# BACE1 proximity partners by BioID in mouse HT-22 hippocampal cells after 48 h biotin labelling

BACE1 is the β-secretase that begins the processing of amyloid precursor protein into amyloid-β, acting mainly in endosomes and at the cell surface. Mouse HT-22 hippocampal cells transiently expressed BACE1 fused to the promiscuous biotin ligase BirA(R118A), which biotinylates neighbouring proteins. They were then labelled with biotin for 48 hours before capture on streptavidin. Sham-transfected cells given biotin for the same time serve as the background control.

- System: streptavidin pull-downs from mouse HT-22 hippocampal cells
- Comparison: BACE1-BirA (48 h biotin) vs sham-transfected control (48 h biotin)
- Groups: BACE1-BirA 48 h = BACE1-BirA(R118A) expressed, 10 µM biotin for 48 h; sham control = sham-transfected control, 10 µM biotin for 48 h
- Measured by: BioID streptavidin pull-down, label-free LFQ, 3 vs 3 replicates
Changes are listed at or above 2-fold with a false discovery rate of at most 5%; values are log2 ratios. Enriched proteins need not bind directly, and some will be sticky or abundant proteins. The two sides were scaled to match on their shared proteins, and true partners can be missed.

Of 711 proteins compared, 17 were enriched.

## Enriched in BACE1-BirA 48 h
- AHNAK nucleoprotein (desmoyokin) (Ahnak) [E9Q616]  +9.5, 3/3 agree

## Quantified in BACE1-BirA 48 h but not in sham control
- Membrane-associated progesterone receptor component 2 (Pgrmc2) [Q80UU9]  3/3 replicates
- Synaptobrevin homolog YKT6 (Ykt6) [Q9CQW1]  3/3 replicates
- AHNAK nucleoprotein 2 (Ahnak2) [F7DBB3]  3/3 replicates
- Caveolin-1 (Cav1) [P49817]  3/3 replicates
- Septin-11 (Septin11) [Q8C1B7]  3/3 replicates
- Septin-9 (Septin9) [Q80UG5]  3/3 replicates
- Metalloreductase STEAP3 (Steap3) [Q8CI59]  3/3 replicates
- Disks large homolog 1 (Dlg1) [Q811D0]  3/3 replicates
- Vesicle-associated membrane protein 3 (Vamp3) [P63024]  3/3 replicates
- Septin-7 (Septin7) [O55131]  3/3 replicates
- Neutral amino acid transporter B(0) (Slc1a5) [P51912]  3/3 replicates
- Kinesin-1 heavy chain (Kif5b) [Q61768]  3/3 replicates
- Guanine nucleotide-binding protein G(i) subunit alpha-2 (Gnai2) [P08752]  3/3 replicates
- Ephrin type-A receptor 2 (Epha2) [Q03145]  3/3 replicates
- Synaptosomal-associated protein 23 (Snap23) [O09044]  3/3 replicates
- TRIO and F-actin-binding protein (Triobp) [Q99KW3]  3/3 replicates

Hits at this labelling time centre on membrane trafficking. They include the SNAREs YKT6 and VAMP3, caveolin-1, septins 7, 9 and 11, the transporter SLC1A5 and the kinesin KIF5B, which carries vesicles. AHNAK and AHNAK2 are large proteins under the plasma membrane that often appear in proximity labelling of membrane baits. Because the labelling marks neighbours rather than direct partners, these proteins need not bind BACE1 itself.